**cef-1 – Pre-mRNA-splicing factor cef-1 in Neurospora crassa**

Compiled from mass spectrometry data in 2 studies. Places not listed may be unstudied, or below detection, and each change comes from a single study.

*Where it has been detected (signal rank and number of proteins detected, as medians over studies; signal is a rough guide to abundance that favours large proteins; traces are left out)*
  conidia; #1000 of 3600 (1 study)
  mycelium; #1600 of 3600 (1 study)
  cultured cells; #2500 of 3600 (1 study)